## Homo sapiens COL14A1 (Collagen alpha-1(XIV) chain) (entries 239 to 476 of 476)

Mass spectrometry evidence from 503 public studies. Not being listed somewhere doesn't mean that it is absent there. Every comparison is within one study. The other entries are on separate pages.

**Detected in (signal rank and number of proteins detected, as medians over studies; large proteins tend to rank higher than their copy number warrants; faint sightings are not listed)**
- HFFF-TERT fibroblasts (Homo sapiens with Human betaherpesvirus 5)	no. 2600 of 7000 (2 studies, 1200 to 4100)
- RCC4 cells	no. 2500 of 6300 (1 study)
- embryoid bodies	no. 2700 of 7200 (1 study)
- NCI-H292 cells	no. 2600 of 6000 (1 study)
- brainstem	no. 2200 of 4000 (1 study)
- NCI-H2030 cells	no. 2400 of 5000 (1 study)
- iPSC-derived cardiomyocytes	no. 2800 of 6300 (4 studies, 2100 to 6200)
- Ewing sarcoma xenograft tumors (Homo sapiens with Mus musculus)	no. 2600 of 5600 (1 study)
- frontal cortex	no. 2600 of 5100 (2 studies, 1500 to 3700)
- dermal fibroblasts	no. 2800 of 5900 (5 studies, 1400 to 4000)
- DKFZ-BT66 cells	no. 2800 of 5700 (1 study)
- iPSC-derived astrocytes (Homo sapiens with JC polyomavirus)	no. 3200 of 7600 (1 study)
- induced pluripotent stem cells	no. 3200 of 7300 (6 studies, 2200 to 4700)
- Flp-In T-REx 293 cells	no. 3400 of 8300 (1 study)
- cerebral cortex	no. 2900 of 5500 (4 studies, 1100 to 4600)
- hippocampus	no. 2700 of 4800 (3 studies, 2600 to 3700)
- Mast97 cells	no. 3700 of 8700 (1 study)
- hepatocyte-like cells	no. 2300 of 3300 (1 study)
- DKFZ-BT40 cells	no. 3000 of 5600 (1 study)
- HEK293 Flp-In cells	no. 3700 of 8400 (1 study)
- CA1 region of hippocampus	no. 3000 of 5300 (1 study)
- HFFF2 cells (Homo sapiens with Human betaherpesvirus 5)	no. 3600 of 6800 (1 study)
- T-REx-293 cells	no. 3700 of 7100 (2 studies, 2900 to 4500)
- HEK293 cells	no. 3900 of 7300 (15 studies, middle half 3000 to 4100)
- perirhinal cortex	no. 3200 of 4900 (1 study)
- embryonic stem cells	no. 4000 of 8000 (2 studies, 3300 to 4800)
- pancreatic stellate cells	no. 3000 of 4200 (1 study)
- liver spheroids	no. 3700 of 5900 (1 study)
- foreskin fibroblasts	no. 4100 of 7200 (1 study)
- MRC-5 cells	no. 3700 of 5900 (1 study)
- differentiated neural progenitor cells	no. 3900 of 5900 (1 study)
- MRC-5 cells (Homo sapiens with Simian adenovirus Y25 with Severe acute respiratory syndrome coronavirus 2)	no. 3900 of 5900 (1 study)
- brain	no. 3900 of 5700 (2 studies, 3400 to 4300)
- MAST109 cells	no. 4900 of 8700 (1 study)
- DAOY cells	no. 4500 of 7000 (1 study)
- WM239A cells	no. 4600 of 7200 (1 study)
- HEK293T cells	no. 4400 of 6500 (4 studies, 3600 to 5600)
- SH-SY5Y cells	no. 5400 of 9400 (1 study)
- Flp-In 293 cells	no. 4900 of 7700 (1 study)
- LS180 cells	no. 5900 of 11000 (1 study)
- 22Rv1 cells	no. 5000 of 7300 (1 study)
- HCT116 cells	no. 6700 of 11000 (1 study)
- MDA-MB-468 cells	no. 7300 of 11000 (1 study)
- SK-MEL-28 cells	no. 7500 of 11000 (1 study)

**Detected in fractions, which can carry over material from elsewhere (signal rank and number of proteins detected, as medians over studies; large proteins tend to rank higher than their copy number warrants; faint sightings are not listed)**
- aorta, heparin cation exchange peak	no. 5 of 1900 (1 study)
- omentum, extracellular matrix	no. 7 of 730 (1 study)
- iPSC-derived astrocytes, culture medium	no. 15 of 3100 (1 study)
- dermis, salt-extractable matrix	no. 7 of 640 (1 study)
- placenta, extracellular matrix	no. 12 of 1100 (1 study)
- ovary, extracellular matrix-enriched fraction	no. 6 of 220 (1 study)
- aorta, whole extract	no. 18 of 1200 (1 study)
- aorta, anion exchange late peak	no. 18 of 1200 (1 study)
- stem cells from human exfoliated deciduous teeth, culture medium	no. 25 of 2100 (1 study)
- cerebral cortex, microvessels	no. 46 of 6100 (1 study)
- H522 cells, culture medium	no. 25 of 1300 (1 study)
- aorta, anion exchange early peak	no. 25 of 1200 (1 study)
- skin, soluble ECM extract	no. 22 of 700 (1 study)
- skin, cellular extract	no. 38 of 1500 (1 study)
- fimbria, extracellular matrix-enriched fraction	no. 15 of 110 (1 study)
- appendix, lysosome-enriched fraction	no. 92 of 2100 (1 study)
- lung, extracellular matrix	no. 36 of 320 (1 study)
- aortic valve, core matrisome extract	no. 55 of 740 (1 study)
- cancer-associated fibroblasts, culture medium	no. 46 of 440 (1 study)
- angular gyrus, sarkosyl-insoluble fraction	no. 220 of 7500 (1 study)
- fallopian tube, extracellular matrix-enriched fraction	no. 31 of 120 (1 study)
- musculoskeletal amyloidoma, Congo red-positive regions	no. 45 of 260 (1 study)
- adipose-derived mesenchymal stromal cells, culture medium	no. 170 of 3500 (2 studies, 95 to 250)
- atherosclerotic plaque, culture medium	no. 63 of 470 (1 study)
- adipocytes, culture medium	no. 120 of 1600 (1 study)
- dermis, guanidine-extractable matrix	no. 37 of 140 (1 study)
- lung, insoluble fraction	no. 130 of 1400 (1 study)
- brain microvessels, microvessels	no. 150 of 1600 (1 study)
- breast adipose tissue, extracellular vesicles	no. 210 of 2300 (1 study)
- engineered vascular tissue, ECM-enriched extract (guanidine)	no. 400 of 7800 (1 study)
- mesenchymal stromal cells, extracellular vesicles	no. 210 of 2200 (1 study)
- lung scaffold, decellularized extracellular matrix	no. 100 of 480 (1 study)
- palmar fascia, decellularized extracellular matrix	no. 100 of 430 (1 study)
- bone marrow mesenchymal stromal cells, culture medium	no. 220 of 1900 (1 study)
- breast, extracellular matrix	no. 120 of 540 (1 study)
- carotid atherosclerotic plaque, extracellular vesicles	no. 160 of 980 (2 studies, 150 to 170)
- brain, extracellular matrix	no. 180 of 1200 (1 study)
- iPSC-derived cardiomyocytes, culture medium	no. 220 of 1500 (1 study)
- lung, extracellular vesicles	no. 250 of 1800 (1 study)
- lung, soluble fraction	no. 280 of 2300 (1 study)
- liver, low-speed pellet	no. 380 of 3600 (1 study)
- iPSC-derived astrocytes, extracellular vesicles	no. 400 of 2700 (1 study)
- glioma cells, extracellular vesicles	no. 250 of 980 (1 study)
- keratinocytes, culture medium	no. 270 of 1200 (1 study)
- blood, depleted of abundant proteins	no. 270 of 1100 (1 study)
- stomach, ultrafiltrate below 10 kDa	no. 340 of 1700 (1 study)
- fibroblasts, organelles	no. 720 of 6700 (1 study)
- fibroblasts, organelles (Homo sapiens with Murine respirovirus)	no. 730 of 6700 (1 study)
- pancreatic stellate cells, culture medium	no. 320 of 1100 (1 study)
- angular gyrus, Sarkosyl-soluble fraction	no. 640 of 4000 (1 study)
- LAPC-4 cells, extracellular vesicles	no. 840 of 5600 (1 study)
- dental pulp stem cells, culture medium	no. 570 of 2300 (1 study)
- metastatic melanoma tissue, extracellular vesicles	no. 1000 of 6000 (1 study)
- Man-13 embryonic stem cells, culture medium	no. 660 of 2300 (1 study)
- engineered vascular tissue, soluble extract	no. 1300 of 8100 (1 study)
- liver, microsomes	no. 910 of 3800 (1 study)
- fibroblasts, nucleus	no. 1300 of 6600 (1 study)
- fibroblasts, nucleus (Homo sapiens with Murine respirovirus)	no. 1400 of 6600 (1 study)

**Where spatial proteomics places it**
- endoplasmic reticulum lumen (UniProt gives secreted and extracellular space)	HEK293 cells
- endoplasmic reticulum (UniProt gives secreted and extracellular space)	HEK293 cells

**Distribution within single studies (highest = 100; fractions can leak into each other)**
- soft tissue cancer cell lines 100, breast cancer cell lines 25, urinary tract cancer cells 24, bone cancer cell lines 20, down to endometrium cancer cell lines 13
- MDA-MB-157 cells 100, SUM149PT cells 14, HCC1419 cells 9, HCC1143 cells 9, down to T47D cells 7
- SUM185PE cells 100, HCC1599 cells 25, HCC2157 cells 16, HCC1937 cells 15, down to MDA-MB-453 cells 13
- hepatic stellate cells 100
- embryoid bodies 100, embryonic stem cells 88, foreskin fibroblasts 51
- COR-L24 cells 100, TT cells 1
- fibroblastic foci 100, mature scar 97, lung alveoli 9
- skull 100, vertebra 51, pelvis 40
- white adipose tissue 100, stromal vascular fraction 30
- Huh7 cells 100, HuH-6 cells 6, Hep3B cells 5, SNU-182 cells 3, down to SNU-387 cells 1
- Huh7 cells 100, Huh-6 cells 6, Hep3B cells 5, SNU-182 cells 3, down to SNU-387 cells 1
- gastric tumor stroma 100, gastric tumor tissue immune cells 28, gastric tumor tissue 7
- distal colon 100, proximal colon 87, terminal ileum 36
- fractions of HEK293T cells: SEC61b-positive ER membrane vesicles 100, microsomes 29, whole 20
- fractions of aorta: heparin cation exchange peak 100, anion exchange late peak 50, whole extract 23

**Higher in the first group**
- human ASC/TERT1 adipose-derived mesenchymal stem cells carrying an empty vector; osteogenic induction for 14 days vs growth medium (day 0), mock control cells: 1.9-fold (n=3)
- human ASC/TERT1 adipose-derived mesenchymal stem cells carrying a control shRNA vector; osteogenic induction for 14 days vs growth medium (day 0), control shRNA cells: 2.5-fold (n=3)
- colorectal carcinoma tissue vs colorectal adenoma tissue; colorectal cancer vs adenoma: 3-fold (n=30)
- normal human dermal fibroblasts cultured in vitro; conversion into adipocyte-like cells vs non-converted fibroblasts: quantified only in Adipocyte-like (n=6)
- esophageal biopsies from humans; Barrett's esophagus vs normal esophagus: 3.7-fold (n=5)
- frontal cortex tissue homogenates from human donors; cerebral amyloid angiopathy vs non-demented controls (Braak 0-3): 1.8-fold (n=5)
- patient-derived GNS166 glioma stem cells; 5 µM DDI199 (48 h) vs untreated: 2-fold (n=3)
- left ventricular myocardium of adult women; non-peripartum cardiomyopathy vs healthy donors: 3.7-fold (n=4)
- proliferative early-passage human IMR90 lung fibroblasts; serum starvation (0.01% FBS, 1 day) vs complete medium: 1.9-fold (n=3)
- human jejunal enteroids derived from adult stem cells; apical-out suspension culture vs Matrigel culture, both in differentiation medium for 6 days: 2.6-fold (n=4)
- kidney organoids differentiated from human induced pluripotent stem cells; day 34 vs day 22 of differentiation: 5.4-fold (n=3)
- immortalized human KM155C25 skeletal muscle satellite cells; differentiation day 1 (24 h) vs proliferating myoblasts (day -1): 3.1-fold (n=3)
- RIPA-soluble protein fraction of human liver tissue; severe alcohol-related hepatitis vs healthy liver: 5.4-fold (n=11)
- RIPA-soluble protein fraction of human liver tissue; severe alcohol-related hepatitis vs alcohol-related cirrhosis: 2.4-fold (n=12)
- RIPA-insoluble protein fraction of human liver tissue; severe alcohol-related hepatitis vs healthy liver: 5.4-fold (n=11)
- RIPA-insoluble protein fraction of human liver tissue; severe alcohol-related hepatitis vs alcohol-related cirrhosis: 1.7-fold (n=11)
- lung tissue biopsies from adult patients; idiopathic pulmonary fibrosis vs control: 3.3-fold (n=11)
- primary human myotubes differentiated in culture from skeletal muscle myoblasts in serum-free medium; day 10 vs day 1 of differentiation, without IGF1: 1.8-fold (n=4)
- primary human myotubes differentiated in culture from skeletal muscle myoblasts in serum-free medium; day 10 vs day 1 of differentiation, with IGF1: 1.7-fold (n=4)
- conditioned medium of immortalized Duchenne muscular dystrophy human myotubes; TGFb1 (20 ng/ml, 5 h) vs untreated, both with SETDB1 knockdown: 2.1-fold (n=3)
- neural progenitor cells differentiated from human induced pluripotent stem cells vs human induced pluripotent stem cells; neural progenitor cells vs pluripotent stem cells: 4.8-fold (n=6)
- human palmar fascia tissue explants; Dupuytren's cord vs normal palmar fascia: 19-fold (n=4)
- human palmar fascia tissue explants; Dupuytren's nodule vs normal palmar fascia: 26-fold (n=4)
- pancreatic cells differentiated in vitro from human embryonic stem cell line HUES8; day 59 duct-like organoids vs day 13 pancreatic progenitors: 7.7-fold (n=3)
- conditioned medium of human pancreatic stellate cells; crenolanib vs PDGFB: 1.5-fold (n=3)
- laser-microdissected cells from formalin-fixed prostate tissue of a patient with signet ring cell carcinoma; signet ring carcinoma cells vs non-cancerous epithelial cells: 3.4-fold (n=3)
- human ReNcell neural stem cells differentiated into neurons; day 3 vs day 0 of neuronal induction, 2D culture: 1.4-fold (n=2)
- normal skin tissue adjacent to keloid scars from patients; keloid scar vs adjacent normal skin: 4.9-fold (n=6)
- formalin-fixed paraffin-embedded testis biopsies from men with azoospermia; Sertoli cell only syndrome vs obstructive azoospermia with normal spermatogenesis: 3.6-fold (n=9)
- human U251 glioblastoma cells; 1 µM L41 (72 h) vs untreated: 2.8-fold (n=3)
- human U251 glioblastoma cells; 10 µM L41 (72 h) vs untreated: 3.3-fold (n=3)

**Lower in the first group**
- conditioned medium of human adipocytes differentiated in culture from adipose-derived stem cells; HSL siRNA knockdown vs control GFP siRNA: 1.7-fold (n=8)
- adrenal gland tissue from children; adrenocortical tumour vs normal adrenal tissue: 5.9-fold (n=32)
- albumin-depleted amniotic fluid from pregnant women; about 26 weeks vs about 20 weeks of gestation: 1.4-fold (n=7)
- albumin-depleted amniotic fluid from pregnant women; about 31-33 weeks vs about 20 weeks of gestation: 1.6-fold (n=7)
- extracellular vesicles isolated from human amniotic fluid; term vs second trimester gestation: 3.7-fold (n=6)
- concentrated conditioned medium of human bone marrow-derived multipotent stromal cells cultured in serum-free medium; CHIR99021 vs untreated: 1.6-fold (n=4)
- concentrated conditioned medium of human bone marrow-derived multipotent stromal cells cultured in serum-free medium; IFN-gamma vs untreated: 1.9-fold (n=4)
- concentrated conditioned medium of human bone marrow-derived multipotent stromal cells cultured in serum-free medium; CHIR99021 plus IFN-gamma vs untreated: 2.4-fold (n=4)
- human bone marrow-derived mesenchymal stromal cells expanded in culture; adipogenic differentiation (14 days) vs undifferentiated: 3.6-fold (n=5)
- surgically resected breast tissue from patients with triple-negative breast cancer; triple-negative breast tumor vs matched adjacent non-tumor tissue: 2.1-fold (n=9)
- laser-capture microdissected lobular epithelium and peri-lobular stroma from breast tissue of premenopausal women; ulipristal acetate (12 weeks) vs before treatment: 2-fold (n=4)
- human carotid artery tissue; complicated lesion vs atheromatous plaque: quantified only in atheroma (n=5)
- human carotid artery tissue; complicated lesion vs atheromatous plaque: quantified only in Atheroma (n=5)
- extracellular vesicles isolated from the interstitium of human colon tissue; colon tumour vs non-tumour mucosa: 2.5-fold (n=10)
- formalin-fixed paraffin-embedded tissue from colorectal cancer patients; primary colorectal cancer tumour vs normal colon tissue: 2.2-fold (n=16)
- colon tissue of patients with metastatic colorectal cancer; primary colorectal carcinoma vs normal adjacent mucosa: 14-fold (n=4)
- colon tissue from colorectal cancer patients; colorectal cancer tumor vs adjacent normal tissue: 8.5-fold (n=45)
- colorectal adenocarcinoma tissue of colorectal cancer patients vs colonic mucosa of colorectal cancer patients; colorectal adenocarcinoma vs matched benign colonic mucosa: 3.9-fold (n=15)
- cortical neurons differentiated from human induced pluripotent stem cells vs neural progenitor cells differentiated from human induced pluripotent stem cells; neurons vs neural progenitor cells: 2.8-fold (n=6)
- 10-week cortical organoids differentiated from human induced pluripotent stem cells vs human induced pluripotent stem cells (UCLiOO017-A-1 line); cortical organoids (IDMA medium) vs undifferentiated iPSCs: quantified only in iPSC (n=3)
- human neural stem cells differentiated in culture for 14 days vs human neural stem cells in culture; 14 days of differentiation (PBS) vs undifferentiated: 11-fold (n=3)
- human neocortex-derived neuroepithelial stem cell cultures; 30 days of differentiation vs undifferentiated stem cells: 12-fold (n=3)
- human neocortex-derived neuroepithelial stem cell cultures; 60 days of differentiation vs undifferentiated stem cells: 8.1-fold (n=3)
- human neocortex-derived neuroepithelial stem cell cultures; 90 days of differentiation vs undifferentiated stem cells: 14-fold (n=3)
- adipocytes differentiated in culture from stromal vascular fraction cells of human subcutaneous adipose tissue; rosiglitazone vs solvent control: 7-fold (n=7)
- human HEK293 Flp-In T-REx cells with tetracycline-induced KRAS-APEX2 fusion; KRAS G13D vs wild-type KRAS expression: 1.6-fold (n=3)
- human HEK293 cells; BI03058451 (1 µM, 24 h) vs DMSO: 1.5-fold (n=3)
- human HEK293 cells; cycloheximide (100 µg/ml, 24 h) vs DMSO: 1.5-fold (n=3)
- human HEK293 cells; CC-885 (1 µM, 24 h) vs DMSO: 1.4-fold (n=3)
- human HEK293 cells; ATP5F1B knockout vs wild type: 1.6-fold (n=3)
- human HEK293 wild-type cells; hypoxia (1% O2, 1 week) vs normoxia (21% O2): 2.7-fold (n=3)
- human HFFF-TERT telomerase-immortalised foreskin fibroblasts; MVA infection (4 h) vs mock-infected: 1.5-fold (n=2)
- human HFFF-TERT telomerase-immortalised foreskin fibroblasts; MVA infection (8 h) vs mock-infected: 1.8-fold (n=2)
- human HFFF-TERT telomerase-immortalised foreskin fibroblasts; MVA infection (12 h) vs mock-infected: 2.6-fold (n=2)
- human HFFF-TERT telomerase-immortalised foreskin fibroblasts; MVA infection (18 h) vs mock-infected: 2.3-fold (n=2)
- human HFFF-TERT telomerase-immortalised foreskin fibroblasts; MVA infection with cytosine arabinoside (18 h) vs mock-infected: 2-fold (n=2)
- human Huh7.5 hepatoma cells transduced with lentivirus; dengue virus 2 infection vs mock, in empty-vector control cells: 3.3-fold (n=5)
- human IMR90 lung fibroblasts; replicative senescent vs proliferative cells: 1.6-fold (n=4)
- human IMR90 lung fibroblasts; replicative senescence vs proliferative, both treated with 8 uM Bortezomib for 4 h: 1.7-fold (n=4)
- human hiPSC-derived Ngn2-induced neurons vs human hiPSCs; Ngn2-induced neurons (18 days) vs hiPSCs: 5.3-fold (n=2)
- H9 human embryonic stem cells differentiating into induced neurons by NGN2 induction; day 1 vs day 0 of neuronal differentiation: 1.5-fold (n=2)
- H9 human embryonic stem cells differentiating into induced neurons by NGN2 induction; day 2 vs day 0 of neuronal differentiation: 2.2-fold (n=2)
- H9 human embryonic stem cells differentiating into induced neurons by NGN2 induction; day 4 vs day 0 of neuronal differentiation: 4.4-fold (n=2)
- H9 human embryonic stem cells differentiating into induced neurons by NGN2 induction; day 6 vs day 0 of neuronal differentiation: 5.7-fold (n=2); this study has 3 more such comparisons
- human induced pluripotent stem cells 201B7 vs human dermal fibroblasts HDF1388 in culture; iPSC 201B7 vs parental dermal fibroblasts: 2.5-fold (n=3)
- human ChiPS4 induced pluripotent stem cells; ML792 (400 nM, 48 h) vs DMSO vehicle: 2.1-fold (n=4)
- human KOLF2.1J iPSCs differentiated into neurons in culture; day 3 of neuronal differentiation vs undifferentiated iPSCs: quantified only in day 0 (n=5)
- human KOLF2.1J iPSCs differentiated into neurons in culture; day 10 of neuronal differentiation vs undifferentiated iPSCs: 8.9-fold (n=5)
- human NGN3-inducible iPSC-derived neurons (NGN3m line) differentiated in culture; day 5 vs day 0 of doxycycline-induced NGN3 differentiation: quantified only in Day 0 (n=3)
- fresh-frozen tumour tissue from patients with liver or bile duct cancers; hepatocellular carcinoma vs intrahepatic cholangiocarcinoma on normal liver: 4.7-fold (n=6)
- surgically resected lung tissue from lung adenocarcinoma patients; lung adenocarcinoma vs matched adjacent normal lung: 2-fold (n=22)
- human MO3.13 oligodendroglial cell line; PMA (96 h) vs untreated: 1.9-fold (n=3)
- human MO3.13 oligodendroglial cell line; PMA vs untreated: 2.5-fold (n=3)
- prostate tissue from men after radical prostatectomy; prostate cancer (all five grades pooled) vs benign prostatic hyperplasia: 2-fold (n=5)
- human RD embryonal rhabdomyosarcoma cells; STAU1 knockdown vs control: 1.9-fold (n=3)
- human induced pluripotent stem cell-derived retinal pigment epithelium monolayers; 12 h after enzymatic dissociation vs undissociated monolayer: 1.4-fold (n=3)
- human induced pluripotent stem cell-derived retinal pigment epithelium monolayers; 48 h after enzymatic dissociation vs undissociated monolayer: 1.6-fold (n=3)
- in vitro differentiated human SGBS adipocytes; rosiglitazone vs DMSO (8 days): 1.7-fold (n=3)
- in vitro differentiated human SGBS adipocytes; 10 µM TBBPA vs DMSO (8 days): 2.3-fold (n=4)
- skin biopsies of human volunteers and psoriasis patients; psoriatic lesional skin vs healthy skin: 6.1-fold (n=5)
- full-thickness skin biopsies from leg wounds of healthy older adults; 7 days after wounding vs 1 day after wounding: 1.6-fold (n=14)
- human SUM159 breast cancer cells; MZ1-resistant vs parental: 2.2-fold (n=4)
- human U251 glioblastoma cells; 10 µM ALGERNON (72 h) vs untreated: 2-fold (n=3)
- tissue-engineered human veins; reconditioning with whole blood vs decellularized: 1.5-fold (n=15)
- visceral abdominal adipose tissue of adults; severe obesity vs non-obese controls: 2.8-fold (n=16)

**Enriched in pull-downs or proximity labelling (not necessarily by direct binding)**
- human cerebrospinal fluid peptides in the flow-through of mixed-mode anion exchange glycopeptide enrichment; nanoparticle set A enrichment vs no nanoparticles: 8.2-fold (n=2)
- culture medium of human 293T cells; biotinylated glycoproteins vs non-biotinylated background, parental cells: quantified only in PAR secretome (n=4)

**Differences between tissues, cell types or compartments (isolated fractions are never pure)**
- guanidine-HCl extracts of thoracic aortic aneurysm tissue from patients; anion exchange late peak vs early peak: 1.7-fold higher (n=3)
- guanidine-HCl extracts of thoracic aortic aneurysm tissue from patients; anion exchange late peak vs protein extract: 2.1-fold higher (n=4)
- guanidine-HCl extracts of thoracic aortic aneurysm tissue from patients; heparin cation exchange peak vs protein extract: 4.2-fold higher (n=4)
- cortical brain tissue of healthy adult humans; isolated cerebral vessels vs bulk cortical tissue: 26-fold higher (n=4)
- laser-capture microdissected formalin-fixed lung tissue from humans; epithelium overlying fibroblastic foci vs IPF alveoli: 6.6-fold higher (n=11)
- laser-microdissected epithelial cells from human fallopian tube lesions and high-grade serous carcinoma; FOXJ1-positive vs FOXJ1-negative epithelium: 1.7-fold lower (n=25)
- Homo sapiens; fibroblastic focus vs adjacent alveoli: 11-fold higher (n=6)
- laser-capture microdissected formalin-fixed lung tissue from humans; fibroblastic foci vs IPF alveoli: 300-fold higher (n=12)
- Homo sapiens; fibroblasts vs iPSCs: 1.7-fold lower (n=3)
- Homo sapiens; foreskin fibroblasts vs H9 embryonic stem cells: 1.7-fold lower (n=3)
- Homo sapiens; tumor cell regions vs cancer-associated fibroblast regions: 14-fold lower (n=3)
- laser-microdissected formalin-fixed paraffin-embedded lung sections from people with idiopathic pulmonary fibrosis; blood vessels vs alveoli: 13-fold higher (n=3)
- Homo sapiens; stroma vs tumor epithelium: 30-fold higher (n=15)
- Homo sapiens; skull vs pelvis: 2.4-fold higher (n=15)
- Homo sapiens; skull vs vertebra: 1.9-fold higher (n=15)
- Homo sapiens; tumor cell compartment vs stroma compartment, primary tumor: 22-fold lower (n=12)
- Homo sapiens; visceral vs subcutaneous adipose tissue: 32-fold higher (n=32)
- Homo sapiens; whole adipose tissue vs stromal vascular fraction: 3.6-fold higher (n=7)

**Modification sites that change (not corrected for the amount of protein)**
- S1728 phosphorylation (Q05707): human ML-1 cells; 10% serum (10 min) vs untreated: 2.5-fold higher (n=4)
- S1734 phosphorylation (Q05707): human cardiac myocytes (HCM) in culture; 10% serum (10 min) vs untreated: 1.9-fold higher (n=4)
- S1734 phosphorylation (Q05707): human ML-1 cells; 10% serum (10 min) vs untreated: 2.5-fold higher (n=4)